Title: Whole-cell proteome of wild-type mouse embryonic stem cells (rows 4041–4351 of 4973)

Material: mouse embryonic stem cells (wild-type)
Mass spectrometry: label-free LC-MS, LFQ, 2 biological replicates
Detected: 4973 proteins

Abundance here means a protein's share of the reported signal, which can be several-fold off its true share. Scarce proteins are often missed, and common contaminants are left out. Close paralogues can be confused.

rank,gene,accession,protein,amount (ppm),seen in
4041,Mcrs1,Q99L90,Microspherule protein 1,5.1,1/2
4042,Magt1,Q9CQY5,Dolichyl-diphosphooligosaccharide--protein glycosyltransferase subunit MAGT1,5.1,1/2
4043,Mtmr2,Q9Z2D1,"Phosphatidylinositol-3,5-bisphosphate 3-phosphatase MTMR2",5.1,2/2
4044,Pphln1,Q8K2H1,Periphilin-1,5.1,1/2
4045,Rnf181,Q9CY62,E3 ubiquitin-protein ligase RNF181,5.1,1/2
4046,Vps37b,Q8R0J7,Vacuolar protein sorting-associated protein 37B,5,1/2
4047,Cttnbp2nl,Q99LJ0,CTTNBP2 N-terminal-like protein,5,1/2
4048,Ppp2r5c,Q60996,Serine/threonine-protein phosphatase 2A 56 kDa regulatory subunit gamma isoform,5,1/2
4049,Vamp4,O70480,Vesicle-associated membrane protein 4,5,2/2
4050,Csnk1e,Q9JMK2,Casein kinase I isoform epsilon,5,1/2
4051,Slc39a4,Q78IQ7,Zinc transporter ZIP4,5,2/2
4052,Zcchc7,B1AX39,Zinc finger CCHC domain-containing protein 7,5,1/2
4053,Ankzf1,Q80UU1,tRNA endonuclease ANKZF1,5,1/2
4054,St14,P56677,Suppressor of tumorigenicity 14 protein homolog,5,1/2
4055,Lpcat1,Q3TFD2,Lysophosphatidylcholine acyltransferase 1,5,1/2
4056,Focad,A2AKG8,Focadhesin,5,1/2
4057,Sphk2,Q9JIA7,Sphingosine kinase 2,4.9,1/2
4058,Acbd6,Q9D061,Acyl-CoA-binding domain-containing protein 6,4.9,1/2
4059,Clk1,P22518,Dual specificity protein kinase CLK1,4.9,1/2
4060,Dnajc1,Q61712,DnaJ homolog subfamily C member 1,4.9,1/2
4061,Pvr,Q8K094,Poliovirus receptor,4.9,1/2
4062,Aplf,Q9D842,Aprataxin and PNK-like factor,4.9,2/2
4063,L2hgdh,Q91YP0,"L-2-hydroxyglutarate dehydrogenase, mitochondrial",4.9,1/2
4064,Tbpl1,P62340,TATA box-binding protein-like 1,4.9,1/2
4065,Dcun1d3,Q8K0V2,DCN1-like protein 3,4.9,1/2
4066,Phactr4,Q501J7,Phosphatase and actin regulator 4,4.9,1/2
4067,Mdm4,O35618,Protein Mdm4,4.9,2/2
4068,Brms1l,Q3U1T3,Breast cancer metastasis-suppressor 1-like protein,4.9,1/2
4069,Q3U6N9,Q3U6N9,UPF0488 protein C8orf33 homolog,4.9,1/2
4070,Fig4,Q91WF7,Polyphosphoinositide phosphatase,4.9,1/2
4071,Hook3,Q8BUK6,Protein Hook homolog 3,4.8,1/2
4072,Pnkp,Q9JLV6,Bifunctional polynucleotide phosphatase/kinase,4.8,1/2
4073,Man2a1,P27046,Alpha-mannosidase 2,4.8,1/2
4074,Mrps33,Q9D2R8,Small ribosomal subunit protein mS33,4.8,1/2
4075,Ccdc97,Q9DBT3,Coiled-coil domain-containing protein 97,4.8,1/2
4076,Mycbp2,Q7TPH6,E3 ubiquitin-protein ligase MYCBP2,4.8,2/2
4077,Nid1,P10493,Nidogen-1,4.8,1/2
4078,Tmem126a,Q9D8Y1,Transmembrane protein 126A,4.8,1/2
4079,Itpr3,P70227,"Inositol 1,4,5-trisphosphate-gated calcium channel ITPR3",4.8,1/2
4080,Gtsf1l,Q9CWD0,Gametocyte-specific factor 1-like,4.8,1/2
4081,Rab11fip5,Q8R361,Rab11 family-interacting protein 5,4.7,1/2
4082,Casc3,Q8K3W3,Protein CASC3,4.7,1/2
4083,Nsun4,Q9CZ57,5-cytosine rRNA methyltransferase NSUN4,4.7,1/2
4084,Ngrn,Q99KS2,Neugrin,4.7,1/2
4085,Ifrd2,Q9D8U0,Interferon-related developmental regulator 2,4.7,1/2
4086,Nav1,Q8CH77,Neuron navigator 1,4.7,1/2
4087,Stag3,O70576,Cohesin subunit SA-3,4.7,1/2
4088,Ddx55,Q6ZPL9,ATP-dependent RNA helicase DDX55,4.7,1/2
4089,Cast,P51125,Calpastatin,4.7,1/2
4090,Nsmce1,Q9D720,Non-structural maintenance of chromosomes element 1 homolog,4.7,1/2
4091,Aldoc,P05063,Fructose-bisphosphate aldolase C,4.7,1/2
4092,Epha4,Q03137,Ephrin type-A receptor 4,4.7,1/2
4093,Rb1,P13405,Retinoblastoma-associated protein,4.7,1/2
4094,Dph5,Q9CWQ0,Diphthine methyl ester synthase,4.6,1/2
4095,Adnp2,Q8CHC8,Activity-dependent neuroprotector homeobox protein 2,4.6,2/2
4096,Epdr1,Q99M71,Mammalian ependymin-related protein 1,4.6,2/2
4097,Pigx,Q99LV7,"GPI alpha-1,4-mannosyltransferase I, stabilizing subunit",4.6,1/2
4098,Isoc1,Q91V64,Isochorismatase domain-containing protein 1,4.6,1/2
4099,Gon4l,Q9DB00,GON-4-like protein,4.6,1/2
4100,Slc16a3,P57787,Monocarboxylate transporter 4,4.6,1/2
4101,Cnot7,Q60809,CCR4-NOT transcription complex subunit 7,4.6,1/2
4102,Pten,O08586,"Phosphatidylinositol 3,4,5-trisphosphate 3-phosphatase and dual-specificity protein phosphatase PTEN",4.6,1/2
4103,Usp11,Q99K46,Ubiquitin carboxyl-terminal hydrolase 11,4.6,1/2
4104,Reep4,Q8K072,Receptor expression-enhancing protein 4,4.6,1/2
4105,Ube2q1,Q7TSS2,Ubiquitin-conjugating enzyme E2 Q1,4.6,1/2
4106,Abcc1,O35379,Multidrug resistance-associated protein 1,4.6,2/2
4107,Mtmr3,Q8K296,"Phosphatidylinositol-3,5-bisphosphate 3-phosphatase MTMR3",4.6,2/2
4108,Trim35,Q8C006,E3 ubiquitin-protein ligase TRIM35,4.6,1/2
4109,Haus1,Q8BHX1,HAUS augmin-like complex subunit 1,4.6,1/2
4110,Zfp930,F6YAM1,Zinc finger protein 930,4.6,1/2
4111,Rab5b,P61021,Ras-related protein Rab-5B,4.6,1/2
4112,Sqstm1,Q64337,Sequestosome-1,4.6,1/2
4113,Raph1,F2Z3U3,Ras association (RalGDS/AF-6) and pleckstrin homology domains 1,4.5,1/2
4114,Cirbp,P60824,Cold-inducible RNA-binding protein,4.5,1/2
4115,Nbn,Q9R207,Nibrin,4.5,1/2
4116,Gne,Q91WG8,Bifunctional UDP-N-acetylglucosamine 2-epimerase/N-acetylmannosamine kinase,4.5,1/2
4117,DSCC1,Q14AI0,Sister chromatid cohesion protein DCC1,4.5,1/2
4118,Tor1aip1,Q921T2,Torsin-1A-interacting protein 1,4.5,1/2
4119,Chd7,A2AJK6,Chromodomain-helicase-DNA-binding protein 7,4.5,1/2
4120,Traf4,Q61382,TNF receptor-associated factor 4,4.5,2/2
4121,Tfcp2l1,Q3UNW5,Transcription factor CP2-like protein 1,4.5,1/2
4122,Znf431,E9QAG8,Zinc finger protein 431,4.5,2/2
4123,Mettl13,Q91YR5,eEF1A lysine and N-terminal methyltransferase,4.5,1/2
4124,Epn1,Q80VP1,Epsin-1,4.5,1/2
4125,Map2k3,O09110,Dual specificity mitogen-activated protein kinase kinase 3,4.5,1/2
4126,Sorl1,O88307,Sortilin-related receptor,4.4,1/2
4127,Carmil1,Q6EDY6,F-actin-uncapping protein LRRC16A,4.4,1/2
4128,Xpo6,Q924Z6,Exportin-6,4.4,1/2
4129,Gse1,Q3U3C9,Genetic suppressor element 1,4.4,1/2
4130,Mars2,Q499X9,"Methionine--tRNA ligase, mitochondrial",4.4,2/2
4131,Golph3,Q9CRA5,Golgi phosphoprotein 3,4.4,1/2
4132,Grpel2,O88396,"GrpE protein homolog 2, mitochondrial",4.4,1/2
4133,Tmem115,Q9WUH1,Transmembrane protein 115,4.4,1/2
4134,Mier1,Q5UAK0,Mesoderm induction early response protein 1,4.3,1/2
4135,Tax1bp3,Q9DBG9,Tax1-binding protein 3,4.3,1/2
4136,Dnajc24,Q91ZF0,DnaJ homolog subfamily C member 24,4.3,1/2
4137,Crbn,Q8C7D2,Protein cereblon,4.3,1/2
4138,Ccnb2,P30276,G2/mitotic-specific cyclin-B2,4.3,1/2
4139,Rad17,Q6NXW6,Cell cycle checkpoint protein RAD17,4.3,1/2
4140,Klf5,Q9Z0Z7,Krueppel-like factor 5,4.3,1/2
4141,Comtd1,Q8BIG7,Catechol O-methyltransferase domain-containing protein 1,4.3,1/2
4142,Golim4,Q8BXA1,Golgi integral membrane protein 4,4.3,1/2
4143,Dennd5a,Q6PAL8,DENN domain-containing protein 5A,4.3,1/2
4144,Gk,Q64516,Glycerol kinase,4.3,1/2
4145,Mcf2l,Q64096,Guanine nucleotide exchange factor DBS,4.3,1/2
4146,Phlda2,O08969,Pleckstrin homology-like domain family A member 2,4.3,1/2
4147,Recql,Q9Z129,ATP-dependent DNA helicase Q1,4.3,2/2
4148,Mios,Q8VE19,GATOR2 complex protein MIOS,4.3,1/2
4149,Tlk2,O55047,Serine/threonine-protein kinase tousled-like 2,4.3,1/2
4150,Ss18,Q62280,Protein SSXT,4.3,1/2
4151,Tfap4,Q9JIZ5,Activator protein 4,4.3,1/2
4152,Cyria,Q8BHZ0,CYFIP-related Rac1 interactor A,4.3,1/2
4153,Papss1,Q60967,Bifunctional 3'-phosphoadenosine 5'-phosphosulfate synthase 1,4.3,1/2
4154,Shroom2,A2ALU4,Protein Shroom2,4.3,1/2
4155,Cpt2,P52825,"Carnitine O-palmitoyltransferase 2, mitochondrial",4.2,1/2
4156,Dapk3,O54784,Death-associated protein kinase 3,4.2,1/2
4157,Manba,Q8K2I4,Beta-mannosidase,4.2,2/2
4158,Nsmce4a,G3XA30,Non-structural maintenance of chromosomes element 4,4.2,1/2
4159,Rangrf,Q9JIB0,Ran guanine nucleotide release factor,4.2,1/2
4160,Fbxl18,F8VQK6,F-box and leucine-rich repeat protein 18,4.2,1/2
4161,Tyw5,A2RSX7,tRNA wybutosine-synthesizing protein 5,4.2,1/2
4162,Vps53,Q8CCB4,Vacuolar protein sorting-associated protein 53 homolog,4.2,1/2
4163,Rarg,P18911,Retinoic acid receptor gamma,4.2,1/2
4164,Med15,Q924H2,Mediator of RNA polymerase II transcription subunit 15,4.2,1/2
4165,Ino80,Q6ZPV2,Chromatin-remodeling ATPase INO80,4.2,1/2
4166,Gpalpp1,Q69ZC8,GPALPP motifs-containing protein 1,4.2,1/2
4167,Kat8,Q9D1P2,Histone acetyltransferase KAT8,4.2,1/2
4168,Tefm,Q5SSK3,"Transcription elongation factor, mitochondrial",4.2,1/2
4169,Hpdl,Q8K248,4-hydroxyphenylpyruvate dioxygenase-like protein,4.2,1/2
4170,Gba1,P17439,Lysosomal acid glucosylceramidase,4.2,1/2
4171,Ldah,Q8BVA5,Lipid droplet-associated hydrolase,4.2,1/2
4172,Fkbp11,Q9D1M7,Peptidyl-prolyl cis-trans isomerase FKBP11,4.2,1/2
4173,Tubgcp3,P58854,Gamma-tubulin complex component 3,4.1,1/2
4174,Noa1,Q9JJG9,Nitric oxide-associated protein 1,4.1,1/2
4175,Lyrm4,Q8K215,LYR motif-containing protein 4,4.1,1/2
4176,Nceh1,Q8BLF1,Neutral cholesterol ester hydrolase 1,4.1,1/2
4177,Styxl2,Q148W8,Serine/threonine/tyrosine-interacting-like protein 2,4.1,2/2
4178,Babam1,Q3UI43,BRISC and BRCA1-A complex member 1,4.1,1/2
4179,Taf6l,Q8R2K4,TAF6-like RNA polymerase II p300/CBP-associated factor-associated factor 65 kDa subunit 6L,4.1,1/2
4180,Q9D7E4,Q9D7E4,UPF0449 protein C19orf25 homolog,4.1,1/2
4181,Exoc1,Q8R3S6,Exocyst complex component 1,4.1,1/2
4182,Brat1,Q8C3R1,Integrator complex assembly factor BRAT1,4.1,1/2
4183,Hif1an,Q8BLR9,Hypoxia-inducible factor 1-alpha inhibitor,4.1,1/2
4184,Msantd2,Q6NZR2,Myb/SANT-like DNA-binding domain-containing protein 2,4.1,1/2
4185,Naa12,Q9CQX6,N-terminal amino-acid N(alpha)-acetyltransferase NatA,4.1,1/2
4186,Tab1,Q8CF89,TGF-beta-activated kinase 1 and MAP3K7-binding protein 1,4.1,1/2
4187,Gyg1,Q9R062,Glycogenin-1,4.1,1/2
4188,N4bp3,Q8C7U1,NEDD4-binding protein 3,4.1,1/2
4189,Aup1,P70295,Lipid droplet-regulating VLDL assembly factor AUP1,4.1,1/2
4190,Tmem126b,Q9D1R1,"Complex I assembly factor TMEM126B, mitochondrial",4.1,1/2
4191,Rbm4,Q8C7Q4,RNA-binding protein 4,4.1,1/2
4192,Dctd,Q8K2D6,Deoxycytidylate deaminase,4.1,1/2
4193,Ing3,Q8VEK6,Inhibitor of growth protein 3,4,1/2
4194,Mpp1,P70290,55 kDa erythrocyte membrane protein,4,1/2
4195,Smap2,Q7TN29,Stromal membrane-associated protein 2,4,1/2
4196,Vps41,Q5KU39,Vacuolar protein sorting-associated protein 41 homolog,4,1/2
4197,Jund,P15066,Transcription factor JunD,4,1/2
4198,Paxip1,Q6NZQ4,PAX-interacting protein 1,4,1/2
4199,Zfand1,Q8BFR6,AN1-type zinc finger protein 1,4,1/2
4200,Ankrd11,E9Q4F7,Ankyrin repeat domain-containing protein 11,4,2/2
4201,Fbxo21,Q8VDH1,F-box only protein 21,4,1/2
4202,Uap1,Q91YN5,UDP-N-acetylhexosamine pyrophosphorylase,4,1/2
4203,Mtbp,Q8BJS8,Mdm2-binding protein,4,1/2
4204,Commd9,Q8K2Q0,COMM domain-containing protein 9,4,1/2
4205,Stxbp3,Q60770,Syntaxin-binding protein 3,4,1/2
4206,Epm2aip1,Q8VEH5,EPM2A-interacting protein 1,3.9,1/2
4207,Pdzd11,Q9CZG9,PDZ domain-containing protein 11,3.9,1/2
4208,Stk38l,Q7TSE6,Serine/threonine-protein kinase 38-like,3.9,1/2
4209,Camsap1,A2AHC3,Calmodulin-regulated spectrin-associated protein 1,3.9,1/2
4210,Carhsp1,Q9CR86,Calcium-regulated heat stable protein 1,3.9,1/2
4211,Slc30a7,Q9JKN1,Zinc transporter 7,3.9,2/2
4212,Tm9sf1,Q9DBU0,Transmembrane 9 superfamily member 1,3.9,2/2
4213,Mrps18c,Q8R2L5,Small ribosomal subunit protein bS18m,3.9,1/2
4214,Gmds,Q8K0C9,"GDP-mannose 4,6 dehydratase",3.9,1/2
4215,Tsen2,Q6P7W5,tRNA-splicing endonuclease subunit Sen2,3.9,1/2
4216,Acox3,Q9EPL9,Peroxisomal acyl-coenzyme A oxidase 3,3.9,1/2
4217,Cox20,Q9D7J4,"Cytochrome c oxidase assembly protein COX20, mitochondrial",3.9,1/2
4218,Eloa,Q8CB77,Elongin-A,3.9,1/2
4219,Pkn1,P70268,Serine/threonine-protein kinase N1,3.9,1/2
4220,Fbxo38,Q8BMI0,F-box only protein 38,3.9,1/2
4221,Cdca3,Q99M54,Cell division cycle-associated protein 3,3.9,1/2
4222,Hs2st1,Q8R3H7,Heparan sulfate 2-O-sulfotransferase 1,3.9,1/2
4223,Dcp2,Q9CYC6,m7GpppN-mRNA hydrolase,3.9,1/2
4224,Tmppe,D3Z286,Transmembrane protein with metallophosphoesterase domain,3.9,1/2
4225,Rbms2,Q8VC70,"RNA-binding motif, single-stranded-interacting protein 2",3.8,1/2
4226,Dtd2,Q8BHA3,D-aminoacyl-tRNA deacylase 2,3.8,2/2
4227,Trip4,Q9QXN3,Activating signal cointegrator 1,3.8,1/2
4228,Osbpl1a,Q91XL9,Oxysterol-binding protein-related protein 1,3.8,1/2
4229,Cask,O70589,Peripheral plasma membrane protein CASK,3.8,1/2
4230,Rad1,Q9QWZ1,Cell cycle checkpoint protein RAD1,3.8,1/2
4231,Cetn3,O35648,Centrin-3,3.8,1/2
4232,Q5EBG8,Q5EBG8,Uncharacterized protein C1orf50 homolog,3.8,1/2
4233,Yae1d1,Q9DAY6,Yae1 domain containing 1,3.8,1/2
4234,Gga1,Q8R0H9,ADP-ribosylation factor-binding protein GGA1,3.8,1/2
4235,Mtfr1l,Q9CWE0,Mitochondrial fission regulator 1-like,3.8,1/2
4236,Cdyl,Q9WTK2,Chromodomain Y-like protein,3.8,1/2
4237,Pals1,Q9JLB2,Protein PALS1,3.8,2/2
4238,Tmem263,Q9DAM7,Transmembrane protein 263,3.8,1/2
4239,Shoc2,O88520,Leucine-rich repeat protein SHOC-2,3.8,1/2
4240,Clgn,P52194,Calmegin,3.8,1/2
4241,Orc6,Q9WUJ8,Origin recognition complex subunit 6,3.8,1/2
4242,Usp16,Q99LG0,Ubiquitin carboxyl-terminal hydrolase 16,3.8,1/2
4243,Oxnad1,Q8VE38,Oxidoreductase NAD-binding domain-containing protein 1,3.8,1/2
4244,Eci2,Q9WUR2,Enoyl-CoA delta isomerase 2,3.8,1/2
4245,Rictor,Q6QI06,Rapamycin-insensitive companion of mTOR,3.7,1/2
4246,Engase,Q8BX80,Cytosolic endo-beta-N-acetylglucosaminidase,3.7,1/2
4247,Tti1,Q91V83,TELO2-interacting protein 1 homolog,3.7,1/2
4248,Arl14ep,Q8BIX3,ARL14 effector protein,3.7,1/2
4249,Secisbp2,Q3U1C4,Selenocysteine insertion sequence-binding protein 2,3.7,1/2
4250,Chd1l,Q9CXF7,Chromodomain-helicase-DNA-binding protein 1-like,3.7,1/2
4251,Aktip,Q64362,AKT-interacting protein,3.7,1/2
4252,Reep6,Q9JM62,Receptor expression-enhancing protein 6,3.7,1/2
4253,Sccpdh,Q8R127,Saccharopine dehydrogenase-like oxidoreductase,3.7,1/2
4254,Ndufaf4,Q9D1H6,NADH dehydrogenase [ubiquinone] 1 alpha subcomplex assembly factor 4,3.7,1/2
4255,Coq3,Q8BMS4,"Ubiquinone biosynthesis O-methyltransferase, mitochondrial",3.7,1/2
4256,Shq1,Q7TMX5,Protein SHQ1 homolog,3.7,1/2
4257,Itch,Q8C863,E3 ubiquitin-protein ligase Itchy,3.7,1/2
4258,Atp11b,Q6DFW5,Phospholipid-transporting ATPase IF,3.7,1/2
4259,Acsf3,Q3URE1,"Malonate--CoA ligase ACSF3, mitochondrial",3.7,1/2
4260,Stx5,Q8K1E0,Syntaxin-5,3.7,1/2
4261,Eri3,Q8C460,ERI1 exoribonuclease 3,3.7,1/2
4262,Eef1akmt1,Q9CY45,EEF1A lysine methyltransferase 1,3.7,1/2
4263,Aim2,Q91VJ1,Interferon-inducible protein AIM2,3.7,1/2
4264,Ints5,Q8CHT3,Integrator complex subunit 5,3.7,1/2
4265,Fhip1b,Q3U2I3,FHF complex subunit HOOK-interacting protein 1B,3.6,1/2
4266,Mib1,Q80SY4,E3 ubiquitin-protein ligase MIB1,3.6,1/2
4267,Ggh,Q9Z0L8,Gamma-glutamyl hydrolase,3.6,1/2
4268,Slc27a2,O35488,Long-chain fatty acid transport protein 2,3.6,1/2
4269,Hmga2,P52927,High mobility group protein HMGI-C,3.6,2/2
4270,Pip4k2c,Q91XU3,Phosphatidylinositol 5-phosphate 4-kinase type-2 gamma,3.6,1/2
4271,Maip1,Q8BHE8,"m-AAA protease-interacting protein 1, mitochondrial",3.6,1/2
4272,Abi2,P62484,Abl interactor 2,3.6,1/2
4273,Wbp4,Q61048,WW domain-binding protein 4,3.5,1/2
4274,Podxl,Q9R0M4,Podocalyxin,3.5,1/2
4275,Nt5c3a,Q9D020,Cytosolic 5'-nucleotidase 3A,3.5,1/2
4276,Patl1,Q3TC46,Protein PAT1 homolog 1,3.5,1/2
4277,Pstk,Q8BP74,L-seryl-tRNA(Sec) kinase,3.5,1/2
4278,Timm8b,P62077,Mitochondrial import inner membrane translocase subunit Tim8 B,3.5,1/2
4279,Satb1,Q60611,DNA-binding protein SATB1,3.5,1/2
4280,Gkap1,Q9JMB0,G kinase-anchoring protein 1,3.5,1/2
4281,Pcbp3,P57722,Poly(rC)-binding protein 3,3.5,1/2
4282,Tprkb,Q8QZZ7,EKC/KEOPS complex subunit Tprkb,3.5,1/2
4283,Cxadr,P97792,Coxsackievirus and adenovirus receptor homolog,3.5,1/2
4284,Foxp1,E2S038,Forkhead box P1,3.5,1/2
4285,Ndufa11,Q9D8B4,NADH dehydrogenase [ubiquinone] 1 alpha subcomplex subunit 11,3.5,1/2
4286,Ddx4,Q61496,ATP-dependent RNA helicase DDX4,3.4,1/2
4287,Hectd3,Q3U487,E3 ubiquitin-protein ligase HECTD3,3.4,1/2
4288,Rhot2,Q8JZN7,Mitochondrial Rho GTPase 2,3.4,1/2
4289,Ubr1,O70481,E3 ubiquitin-protein ligase UBR1,3.4,1/2
4290,Ikbkg,O88522,NF-kappa-B essential modulator,3.4,1/2
4291,Grk2,Q99MK8,Beta-adrenergic receptor kinase 1,3.4,1/2
4292,Cep170,Q6A065,Centrosomal protein of 170 kDa,3.4,1/2
4293,Xpc,P51612,DNA repair protein complementing XP-C cells homolog,3.4,1/2
4294,Bex1,Q9R224,Protein BEX1,3.4,1/2
4295,Pkp4,Q68FH0,Plakophilin-4,3.4,2/2
4296,Vps72,Q62481,Vacuolar protein sorting-associated protein 72 homolog,3.4,1/2
4297,Soat1,Q61263,Sterol O-acyltransferase 1,3.4,1/2
4298,Akap13,E9Q394,A-kinase anchor protein 13,3.4,1/2
4299,Tmem9,Q9CR23,Proton-transporting V-type ATPase complex assembly regulator TMEM9,3.4,1/2
4300,Mllt10,O54826,Protein AF-10,3.4,2/2
4301,Aplp2,Q06335,Amyloid beta precursor like protein 2,3.4,1/2
4302,Gan,Q8CA72,Gigaxonin,3.4,1/2
4303,Ripk1,Q60855,Receptor-interacting serine/threonine-protein kinase 1,3.4,1/2
4304,Mgat2,Q921V5,"Alpha-1,6-mannosyl-glycoprotein 2-beta-N-acetylglucosaminyltransferase",3.4,1/2
4305,Msi1,Q61474,RNA-binding protein Musashi homolog 1,3.3,2/2
4306,Sepsecs,Q6P6M7,O-phosphoseryl-tRNA(Sec) selenium transferase,3.3,1/2
4307,Dym,Q8CHY3,Dymeclin,3.3,1/2
4308,Dsn1,Q9CYC5,Kinetochore-associated protein DSN1 homolog,3.3,1/2
4309,Cacul1,Q8R0X2,CDK2-associated and cullin domain-containing protein 1,3.3,1/2
4310,Mecp2,Q9Z2D6,Methyl-CpG-binding protein 2,3.3,1/2
4311,Spint2,Q9WU03,Kunitz-type protease inhibitor 2,3.3,1/2
4312,Sap25,Q1EHW4,Histone deacetylase complex subunit SAP25,3.3,1/2
4313,Ccdc50,Q810U5,Coiled-coil domain-containing protein 50,3.3,1/2
4314,Exoc6b,A6H5Z3,Exocyst complex component 6B,3.3,1/2
4315,Erich1,E9PY43,Glutamate rich 1,3.3,1/2
4316,Brcc3,P46737,Lys-63-specific deubiquitinase BRCC36,3.3,1/2
4317,Zc3hav1,Q3UPF5,Zinc finger CCCH-type antiviral protein 1,3.3,2/2
4318,Tia1,Q8CII5,Cytotoxic granule-associated RNA binding protein 1,3.3,1/2
4319,Sh3bp4,Q921I6,SH3 domain-binding protein 4,3.3,1/2
4320,Mylk,Q6PDN3,"Myosin light chain kinase, smooth muscle",3.3,1/2
4321,Mettl5,Q8K1A0,rRNA N(6)-adenosine-methyltransferase METTL5,3.3,1/2
4322,Nabp1,Q8BGW5,SOSS complex subunit B2,3.3,1/2
4323,Ptrhd1,D3Z4S3,Putative peptidyl-tRNA hydrolase PTRHD1,3.3,1/2
4324,Tdrd3,Q91W18,Tudor domain-containing protein 3,3.3,1/2
4325,Unc119,Q9Z2R6,Protein unc-119 homolog A,3.3,2/2
4326,Edrf1,Q6GQV7,Erythroid differentiation-related factor 1,3.3,1/2
4327,Mtco1,P00397,Cytochrome c oxidase subunit 1,3.3,1/2
4328,Hykk,Q5U5V2,Hydroxylysine kinase,3.2,1/2
4329,Recql5,Q8VID5,ATP-dependent DNA helicase Q5,3.2,1/2
4330,Fam111a,Q9D2L9,Serine protease FAM111A,3.2,1/2
4331,Ubxn6,Q99PL6,UBX domain-containing protein 6,3.2,1/2
4332,Dock11,A2AF47,Dedicator of cytokinesis protein 11,3.2,1/2
4333,Dhrs13,Q5SS80,Dehydrogenase/reductase SDR family member 13,3.2,1/2
4334,Fndc3a,Q8BX90,Fibronectin type-III domain-containing protein 3A,3.2,1/2
4335,Pard3,Q99NH2,Partitioning defective 3 homolog,3.2,1/2
4336,Csk,P41241,Tyrosine-protein kinase CSK,3.2,1/2
4337,Anks1a,P59672,Ankyrin repeat and SAM domain-containing protein 1A,3.2,1/2
4338,Mrpl3,Q99N95,Large ribosomal subunit protein uL3m,3.2,1/2
4339,Ube2a,Q9Z255,Ubiquitin-conjugating enzyme E2 A,3.2,1/2
4340,Znf385a,Q8VD12,Zinc finger protein 385A,3.2,1/2
4341,Pgpep1,Q9ESW8,Pyroglutamyl-peptidase 1,3.2,1/2
4342,Hus1,Q8BQY8,Checkpoint protein HUS1,3.2,1/2
4343,R3hdm4,Q4VBF2,R3H domain-containing protein 4,3.2,1/2
4344,Rbms1,E9PZ21,"RNA binding motif, single stranded interacting protein 1",3.2,1/2
4345,Trmt44,Q9D2Q2,Probable tRNA (uracil-O(2)-)-methyltransferase,3.2,2/2
4346,Hes1,P35428,Transcription factor HES-1,3.2,1/2
4347,Sesn2,P58043,Sestrin-2,3.2,1/2
4348,Arhgap12,Q8C0D4,Rho GTPase-activating protein 12,3.2,1/2
4349,Pygo2,Q3V113,Pygopus 2,3.1,1/2
4350,Acad10,Q8K370,Acyl-CoA dehydrogenase family member 10,3.1,1/2
4351,Ubn2,Q80WC1,Ubinuclein-2,3.1,1/2